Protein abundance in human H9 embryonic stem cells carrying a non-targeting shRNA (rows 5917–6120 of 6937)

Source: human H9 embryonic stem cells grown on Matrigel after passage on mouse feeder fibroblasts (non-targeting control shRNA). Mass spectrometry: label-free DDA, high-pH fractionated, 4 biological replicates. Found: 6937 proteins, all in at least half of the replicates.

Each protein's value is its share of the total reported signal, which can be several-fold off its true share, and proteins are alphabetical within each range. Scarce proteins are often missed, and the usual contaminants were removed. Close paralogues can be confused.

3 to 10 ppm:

• ABCC4
• ABHD18
• Abl2
• AMACR
• AMBRA1
• ANAPC10
• AP3M2
• AP5B1
• ARHGAP18
• ARL14EP
• ARNT
• ARSA
• ASL
• ATP11A
• BAG1
• BCORL1
• BLOC1S3
• BST2
• BTD
• C1D
• CAMSAP2
• CEP250
• CEP44
• CEP76
• CHURC1
• CIAO2A
• CIC
• CTDNEP1
• CUL7
• DAB1
• DCX
• DDA1
• DENND6A
• DERL2
• DGKE
• DNAJC30
• E2F4
• E2F6
• EAPP
• EGLN1
• ELF1
• Eno3
• ENTPD6
• ERBB3
• ERF
• ESRRA
• FAM193A
• FASTKD3
• FBXO11
• FOXN3
• FTSJ1
• FUCA1
• FXYD6
• G2E3
• GAB1
• GALC
• GCFC2
• GLIPR2
• GNA14
• Gnb1l
• Gnb2
• GNB4
• GNPTAB
• GORAB
• Grid2
• H3C15/H3C1/H3-5
• HAUS2
• HEMK2
• HLA-G
• IBTK
• IGSF21
• IL17RD
• Il1rap
• INO80B
• IRS1
• ITGA7
• JMY
• Jund
• KAT5
• KBTBD7
• KCTD12
• KDM3A
• KIF3B
• KLHDC7A
• KLHL9/KLHL13
• KLRG2
• KTI12
• LCMT2
• Ldb2
• LRRC20
• LYRM4
• MAD2L1BP
• MADD
• MARF1
• Med19
• METTL25
• MINDY1
• MINDY3
• MT-CO1
• MTERF1
• MTFR2
• MTRR
• MYBL2
• NARF
• NCOA6
• NEDD4
• NEK1
• NEURL4
• NFKB1
• NGLY1
• NMNAT1
• NQO2
• NR2C2AP
• NT5DC3
• NTS
• OPLAH
• OTUD7B
• OVCA2
• OXR1
• PACC1
• PANK1
• Pbx1
• PBX2
• PCGF2
• PDCD7
• PEDS1
• PFKFB3
• PGBD5
• PGK2
• PGS1
• PICALM
• PJA1
• PLEKHA8
• POLR3K
• Ppp2r2d
• PREX1
• PRKCZ
• PRKRIP1
• PRNP
• PRTFDC1
• PYCR3
• R3HCC1L
• RAB39B
• RAD54B
• RBBP9
• RBM41
• RELL1
• RFWD3
• RNF10
• RNF130
• RNF31
• RUSF1
• SAP30
• SATB1
• SEC11C
• SEL1L3
• SENP2
• SLBP
• SLC12A6
• SLC27A2
• SLC35E2B
• Snrpb
• SNX30
• SPATA20
• STARD4
• STK39
• SUMO3
• SYN2
• SZT2
• TACO1
• TADA2B
• TAF1D
• TBC1D7
• TIMM8B
• TLK2
• TMEM115
• TMEM222
• TMEM237
• TMT1B
• TMX4
• TNRC18
• TRAPPC10
• TRIM13
• TRPT1
• TTC7A
• TVP23B/TVP23C
• UBAC1
• UBE2Q1
• UBE3D
• UBR3
• UNC119
• UNC5B
• USP22
• WDR54
• Ypel5
• ZBTB11
• ZFP36L2
• ZKSCAN4
• ZKSCAN8
• ZNF358
• ZNF444
• ZNF646
• ZNF649
• ZSCAN25